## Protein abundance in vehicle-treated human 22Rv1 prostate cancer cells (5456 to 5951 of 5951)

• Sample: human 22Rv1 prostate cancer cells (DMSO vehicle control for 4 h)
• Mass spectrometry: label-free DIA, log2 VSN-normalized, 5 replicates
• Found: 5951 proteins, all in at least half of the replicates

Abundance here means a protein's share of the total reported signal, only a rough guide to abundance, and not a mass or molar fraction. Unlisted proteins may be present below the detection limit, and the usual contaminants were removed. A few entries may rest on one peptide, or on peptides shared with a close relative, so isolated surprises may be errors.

symbol	protein id	abundance (ppm)
KIFAP3	Q92845	9.9
SLC36A1	Q7Z2H8	9.9
ACTN2	P35609	9.9
WDR47	O94967	9.9
GTSE1	Q9NYZ3	9.9
PPP1R11	O60927	9.9
TSEN2	Q8NCE0	9.9
ABCC4	O15439	9.9
CDC42BPA	Q5VT25	9.9
NBR1	Q14596	9.9
SNX18	Q96RF0	9.9
UBE3B	Q7Z3V4	9.9
LIAS	O43766	9.9
C6orf132	Q5T0Z8	9.9
ZNF275	Q9NSD4	9.9
CPNE4	Q96A23	9.8
ERCC4	Q92889	9.8
SNTB1	Q13884	9.8
SLITRK6	Q9H5Y7	9.8
OSBPL5	Q9H0X9	9.8
PAQR4	Q8N4S7	9.8
SEPTIN10	Q9P0V9	9.8
KIAA1143	Q96AT1	9.8
KIAA1671	Q9BY89	9.8
PTMS	P20962	9.8
CIZ1	Q9ULV3	9.8
HPS5	Q9UPZ3	9.8
STARD4	Q96DR4	9.7
LIPE	Q05469	9.7
ATG13	O75143	9.7
CEBPB	P17676	9.7
TIMM10	P62072	9.7
NACC2	Q96BF6	9.7
SGF29	Q96ES7	9.7
GPATCH8	Q9UKJ3	9.7
TBC1D1	Q86TI0	9.7
PYURF	Q96I23	9.6
SMPD3	Q9NY59	9.6
ABHD4	Q8TB40	9.6
ERCC1	P07992	9.6
KMT2A	Q03164	9.6
MPP3	Q13368	9.6
ERCC5	P28715	9.6
PDCD7	Q8N8D1	9.6
MTO1	Q9Y2Z2	9.5
CEP112	Q8N8E3	9.5
KNL1	Q8NG31	9.5
NAXD	Q8IW45	9.5
DOCK6	Q96HP0	9.5
MASTL	Q96GX5	9.5
PJA2	O43164	9.5
GDE1	Q9NZC3	9.5
IFRD2	Q12894	9.5
NUBPL	Q8TB37	9.5
TASOR2	Q5VWN6	9.4
NSMAF	Q92636	9.4
ZNF217	O75362	9.4
ANGEL2	Q5VTE6	9.4
SINHCAF	Q9NP50	9.4
RFK	Q969G6	9.4
CHMP4C	Q96CF2	9.4
SSX2IP	Q9Y2D8	9.4
NISCH	Q9Y2I1	9.3
GTPBP8	Q8N3Z3	9.3
TTC39A	Q5SRH9	9.3
NSD1	Q96L73	9.3
MTSS2	Q765P7	9.3
CENPU	Q71F23	9.3
COBL	O75128	9.3
MYNN	Q9NPC7	9.3
LRRC20	Q8TCA0	9.2
CEND1	Q8N111	9.2
EAPP	Q56P03	9.2
MCUR1	Q96AQ8	9.2
PUS7L	Q9H0K6	9.2
ZNF696	Q9H7X3	9.2
PTER	Q96BW5	9.1
LTN1	O94822	9.1
RHBDD2	Q6NTF9	9.1
SLC52A2	Q9HAB3	9.1
TMEM59	Q9BXS4	9.1
FANCG	O15287	9.1
SYBU	Q9NX95	9.1
GRB7	Q14451	9.1
RAB11FIP4	Q86YS3	9
MAZ	P56270	9
FOXO3	O43524	9
ZBED1	O96006	9
SNX13	Q9Y5W8	9
MTMR14	Q8NCE2	8.9
ARL6	Q9H0F7	8.9
KDM6A	O15550	8.9
NAT1	P18440	8.9
HELZ2	Q9BYK8	8.9
ZFC3H1	O60293	8.9
PRKCA	P17252	8.9
MAP3K4	Q9Y6R4	8.9
ACADL	P28330	8.8
CTH	P32929	8.8
PRRC2B	Q5JSZ5	8.8
EPN3	Q9H201	8.7
HMGA2	P52926	8.7
EML3	Q32P44	8.7
TMEM245	Q9H330	8.7
RXRB	P28702	8.7
ZNF503	Q96F45	8.7
PPP1R12C	Q9BZL4	8.7
MPC2	O95563	8.7
GPRIN1	Q7Z2K8	8.7
BRAP	Q7Z569	8.7
MSH6	P52701	8.7
SIPA1	Q96FS4	8.6
UBL5	Q9BZL1	8.6
LATS1	O95835	8.6
TARS3	A2RTX5	8.6
TAF12	Q16514	8.6
ACOT2	P49753	8.6
CTAGE15/CTAGE6	A4D2H0	8.6
PEDS1	A5PLL7	8.5
RGS3	P49796	8.5
PWWP2A	Q96N64	8.5
MACO1	Q8N5G2	8.5
ICMT	O60725	8.5
JTB	O76095	8.5
CHD2	O14647	8.5
NOMO1	Q15155	8.5
IL16	Q14005	8.4
ZNF800	Q2TB10	8.4
CDH3	P22223	8.4
TNRC6B	Q9UPQ9	8.4
BSPRY	Q5W0U4	8.4
TARBP1	Q13395	8.4
KATNB1	Q9BVA0	8.3
AMMECR1	Q9Y4X0	8.3
TMED3	Q9Y3Q3	8.3
FHOD1	Q9Y613	8.3
PDZD11	Q5EBL8	8.2
IFT56	A0AVF1	8.2
PPP1R12B	O60237	8.2
RECQL4	O94761	8.2
RRN3	Q9NYV6	8.2
CD99	P14209	8.2
ITPKC	Q96DU7	8.2
KMT2D	O14686	8.2
REEP3	Q6NUK4	8.2
CCNDBP1	O95273	8.1
FBXW11	Q9UKB1	8.1
RICTOR	Q6R327	8.1
UBR3	Q6ZT12	8.1
SMC6	Q96SB8	8.1
ACSF2	Q96CM8	8.1
KLHDC4	Q8TBB5	8
SHPRH	Q149N8	8
RPUSD4	Q96CM3	8
CCNY	Q8ND76	8
ARHGAP17	Q68EM7	8
SGPP1	Q9BX95	8
INPP4B	O15327	8
DNALI1	O14645	7.9
HOOK2	Q96ED9	7.9
OGFOD2	Q6N063	7.9
VPS37B	Q9H9H4	7.9
MAGEA3	P43357	7.9
ARMC5	Q96C12	7.9
BAP1	Q92560	7.9
COMMD8	Q9NX08	7.9
PLXNA2	O75051	7.9
FAM222B	Q8WU58	7.8
ZNF330	Q9Y3S2	7.8
GUF1	Q8N442	7.8
ECD	O95905	7.8
FHIP1A	Q05DH4	7.8
LYN	P07948	7.8
FHIP2B	Q86V87	7.8
CCNC	P24863	7.7
ZNF830	Q96NB3	7.7
DMD	P11532	7.7
MOCOS	Q96EN8	7.7
GTF2H3	Q13889	7.7
DDR1	Q08345	7.7
ACP3	P15309	7.7
HEATR5A	Q86XA9	7.7
SCML1	Q9UN30	7.7
BHLHE41	Q9C0J9	7.7
RBP7	Q96R05	7.6
PPP2R5B	Q15173	7.6
CDK12	Q9NYV4	7.6
SHROOM2	Q13796	7.5
MED21	Q13503	7.5
WDR62	O43379	7.5
FAM98C	Q17RN3	7.5
RILP	Q96NA2	7.5
APTX	Q7Z2E3	7.5
SMG6	Q86US8	7.5
RINT1	Q6NUQ1	7.5
MAPK8IP3	Q9UPT6	7.5
SOX6	P35712	7.5
ENPP1	P22413	7.4
PHACTR2	O75167	7.4
FHIP1B	Q8N612	7.4
IRAK4	Q9NWZ3	7.4
TNRC18	O15417	7.4
APBB2	Q92870	7.4
FAIM	Q9NVQ4	7.3
ANKIB1	Q9P2G1	7.3
FASTKD1	Q53R41	7.3
RAB3C	Q96E17	7.3
NLRX1	Q86UT6	7.3
TRAPPC10	P48553	7.3
GGCX	P38435	7.3
IFT46	Q9NQC8	7.3
PHF5A	Q7RTV0	7.3
TYMP	P19971	7.3
DCUN1D1	Q96GG9	7.3
COLGALT2	Q8IYK4	7.3
GNG5	P63218	7.3
MANBAL	Q9NQG1	7.2
IRF3	Q14653	7.2
ZHX1	Q9UKY1	7.2
SLC5A3	P53794	7.2
POMK	Q9H5K3	7.2
ATAD2B	Q9ULI0	7.2
CDS1	Q92903	7.2
TAF7	Q15545	7.2
SLC41A3	Q96GZ6	7.1
MFHAS1	Q9Y4C4	7.1
ZNF787	Q6DD87	7.1
TUSC1	Q2TAM9	7
FAAH	O00519	7
GPR107	Q5VW38	7
TRIM4	Q9C037	7
MAP3K20	Q9NYL2	7
XPA	P23025	7
USP37	Q86T82	6.9
ZZEF1	O43149	6.9
TRAF4	Q9BUZ4	6.9
CERS5	Q8N5B7	6.9
SAV1	Q9H4B6	6.9
LRRC58	Q96CX6	6.9
DUSP9	Q99956	6.8
MAP3K2	Q9Y2U5	6.8
CCNT2	O60583	6.8
MAP2K7	O14733	6.8
MT-CO1	P00395	6.8
SCRN1	Q12765	6.8
S100P	P25815	6.8
FTSJ1	Q9UET6	6.8
ALKBH8	Q96BT7	6.8
EPB41L5	Q9HCM4	6.8
HIGD2A	Q9BW72	6.8
VWA5B2	Q8N398	6.8
CALHM2	Q9HA72	6.8
TCP11L1	Q9NUJ3	6.7
CHPT1	Q8WUD6	6.7
RREB1	Q92766	6.7
VPS8	Q8N3P4	6.7
TCTN3	Q6NUS6	6.7
CACTIN	Q8WUQ7	6.7
FBXL16	Q8N461	6.6
ARHGAP21	Q5T5U3	6.6
SOWAHC	Q53LP3	6.6
PHRF1	Q9P1Y6	6.6
SSBP2/SSBP3	P81877	6.6
AKR7A3	O95154	6.6
SYTL2	Q9HCH5	6.6
ZNF580	Q9UK33	6.6
TNRC6A	Q8NDV7	6.6
AGRN	O00468	6.6
CHFR	Q96EP1	6.6
CCDC186	Q7Z3E2	6.5
ASAP1	Q9ULH1	6.5
TRIM26	Q12899	6.5
LGMN	Q99538	6.5
KDM5A	P29375	6.5
STRADA	Q7RTN6	6.5
MARK3	P27448	6.4
CNBP	P62633	6.4
TRPS1	Q9UHF7	6.4
RSBN1L	Q6PCB5	6.4
ETV6	P41212	6.3
KLHL11	Q9NVR0	6.3
MAN1B1	Q9UKM7	6.3
BPGM	P07738	6.3
PCNX3	Q9H6A9	6.3
ATXN7L3	Q14CW9	6.2
SUPT7L	O94864	6.2
COL6A1	P12109	6.2
MED22	Q15528	6.1
PITX1	P78337	6.1
CRB3	Q9BUF7	6.1
PSEN2	P49810	6.1
AKAP11	Q9UKA4	6.1
HTRA1	Q92743	6.1
BRAF	P15056	6.1
ATP8B1	O43520	6.1
BRCA1	P38398	6.1
ATAD5	Q96QE3	6.1
TMEM102	Q8N9M5	6.1
DENND1A	Q8TEH3	6.1
GRIN2A	Q12879	6.1
CRACD	Q6ZU35	6
POGK	Q9P215	6
ZCRB1	Q8TBF4	6
MTM1	Q13496	6
RPP25	Q9BUL9	6
TNIP3	Q96KP6	6
TTC17	Q96AE7	6
TTYH3	Q9C0H2	6
PDZRN4	Q6ZMN7	5.9
CLSPN	Q9HAW4	5.9
NAV1	Q8NEY1	5.9
MUS81	Q96NY9	5.9
DNAAF2	Q9NVR5	5.9
RAB25	P57735	5.9
SUPT3H	O75486	5.9
MAST1	Q9Y2H9	5.9
WDCP	Q9H6R7	5.9
GORASP2	Q9H8Y8	5.9
SLC47A1	Q96FL8	5.9
AKAP12	Q02952	5.8
NHSL1	Q5SYE7	5.8
ZBTB1	Q9Y2K1	5.8
CASKIN2	Q8WXE0	5.8
CTCF	P49711	5.8
TBL1X/TBL1Y	O60907	5.7
SAYSD1	Q9NPB0	5.7
XKR7	Q5GH72	5.7
RNF168	Q8IYW5	5.7
DUSP11	O75319	5.7
IMMP2L	Q96T52	5.7
KIAA0040	Q15053	5.7
BIRC6	Q9NR09	5.7
FBXO38	Q6PIJ6	5.7
MIF4GD	A9UHW6	5.7
ZNF654	Q8IZM8	5.7
ARL6IP1	Q15041	5.6
SP3	Q02447	5.6
SRCIN1	Q9C0H9	5.6
NCOA3	Q9Y6Q9	5.6
PHF6	Q8IWS0	5.6
MTRF1L	Q9UGC7	5.5
UNC93B1	Q9H1C4	5.5
ABL2	P42684	5.5
SLC16A7	O60669	5.5
CNTROB	Q8N137	5.5
SH3BP5L	Q7L8J4	5.5
CRCP	O75575	5.4
PCSK1	P29120	5.4
PRKD1	Q15139	5.4
QSER1	Q2KHR3	5.4
USP34	Q70CQ2	5.4
HMGN1	P05114	5.3
APAF1	O14727	5.3
SLC7A6	Q92536	5.3
CFTR	P13569	5.2
BID	P55957	5.2
KANK1	Q14678	5.1
DHRSX	Q8N5I4	5.1
NEMP1	O14524	5.1
FOXP4	Q8IVH2	5.1
SCYL3	Q8IZE3	5.1
USP13	Q92995	5
SIDT2	Q8NBJ9	5
TRAPPC6B	Q86SZ2	5
CBARP	Q8N350	5
RBL2	Q08999	5
ZFTRAF1	P0DTL6	5
SFR1	Q86XK3	5
CELF4	Q9BZC1	5
VPS13B	Q7Z7G8	5
ZNF579	Q8NAF0	4.9
GRHL1	Q9NZI5	4.8
GMFG	O60234	4.8
KMT2B	Q9UMN6	4.8
TMEM135	Q86UB9	4.8
SEPTIN6	Q14141	4.8
CXXC1	Q9P0U4	4.8
ZNF121	P58317	4.8
GPAT2	Q6NUI2	4.8
PCDH1	Q08174	4.7
SORBS1	Q9BX66	4.7
PDP1	Q9P0J1	4.7
NPRL2	Q8WTW4	4.7
CIC	Q96RK0	4.7
WDR81	Q562E7	4.7
INAFM2	P0DMQ5	4.7
FAM169A	Q9Y6X4	4.7
FAM241A	Q8N8J7	4.7
TRAV18	A0A075B6X5	4.7
MTF2	Q9Y483	4.7
SYNJ1	O43426	4.7
CDC42BPB	Q9Y5S2	4.6
SLC4A7	Q9Y6M7	4.6
CRYAA	P02489	4.5
REEP6	Q96HR9	4.5
NKTR	P30414	4.5
GMPR	P36959	4.5
EPHX4	Q8IUS5	4.5
RGPD5	Q99666	4.5
C2orf49	Q9BVC5	4.5
ELL	P55199	4.5
PRMT9	Q6P2P2	4.5
TMEM201	Q5SNT2	4.4
MED25	Q71SY5	4.4
FAM50B	Q9Y247	4.3
ZNF281	Q9Y2X9	4.3
MRPS12	O15235	4.3
GAS2L3	Q86XJ1	4.3
TM7SF3	Q9NS93	4.3
PMS2CL	Q68D20	4.3
HACE1	Q8IYU2	4.3
APC	P25054	4.2
UIMC1	Q96RL1	4.2
MON1A	Q86VX9	4.2
ICE2	Q659A1	4.2
SIPA1L3	O60292	4.2
CRAMP1	Q96RY5	4.2
CNST	Q6PJW8	4.2
SUPT20H	Q8NEM7	4.2
ANKRD11	Q6UB99	4.2
RNASEH1	O60930	4.1
PRR16	Q569H4	4.1
SRSF4	Q08170	4.1
FOXO1	Q12778	4.1
CMTM4	Q8IZR5	4
TATDN2	Q93075	4
TUBGCP5	Q96RT8	4
MRTFB	Q9ULH7	4
ARHGAP19	Q14CB8	4
AFF1	P51825	3.9
PIK3CG	P48736	3.9
PRDM15	P57071	3.9
HNRNPA1L2	Q32P51	3.9
KDELR2	P33947	3.9
THAP12	O43422	3.9
GEMIN2	O14893	3.8
XPR1	Q9UBH6	3.8
SOX13	Q9UN79	3.8
WDFY3	Q8IZQ1	3.7
TUT4	Q5TAX3	3.7
CHGB	P05060	3.7
COMMD10	Q9Y6G5	3.7
EXOC6B	Q9Y2D4	3.6
ZNF618	Q5T7W0	3.5
TOPORS	Q9NS56	3.5
TRIP10	Q15642	3.4
TCF3	P15923	3.4
MTMR9	Q96QG7	3.4
CAMSAP2	Q08AD1	3.3
TMEM41B	Q5BJD5	3.3
RBSN	Q9H1K0	3.3
DNAJC5	Q9H3Z4	3.2
GPBP1	Q86WP2	3.2
DCAF1	Q9Y4B6	3.2
SEC61A2	Q9H9S3	3.2
ZNF8	P17098	3.2
H2AX	P16104	3.2
RPAP2	Q8IXW5	3.2
FRS2	Q8WU20	3.2
LRRC14	Q15048	3.1
LEPROT	O15243	3.1
HMGN2	P05204	3.1
GMIP	Q9P107	3
BSN	Q9UPA5	3
SENP5	Q96HI0	2.9
PGPEP1	Q9NXJ5	2.9
ZYG11B	Q9C0D3	2.8
TSC1	Q92574	2.8
KLHL12	Q53G59	2.8
TRIM37	O94972	2.8
PLPP1	O14494	2.8
ABAT	P80404	2.7
ZNF770	Q6IQ21	2.7
CBLB	Q13191	2.7
SLF2	Q8IX21	2.7
SLX4IP	Q5VYV7	2.7
CAND2	O75155	2.7
SNAPC4	Q5SXM2	2.6
MLX	Q9UH92	2.6
SRP19	P09132	2.6
ZFAND5	O76080	2.5
CARD10	Q9BWT7	2.5
SELENON	Q9NZV5	2.4
MRPL30	Q8TCC3	2.3
RYBP	Q8N488	2.3
TOGARAM1	Q9Y4F4	2.3
NOL4L	Q96MY1	2.2
TMEM164	Q5U3C3	2.2
BNIP3L	O60238	2.1
KDM5C/KDM5D	P41229	2.1
SLC35D2	Q76EJ3	2.1
DOP1A	Q5JWR5	2
RPL37	P61927	1.8
TRDMT1	O14717	1.8
BUB1	O43683	1.7
CCDC191	Q8NCU4	1.6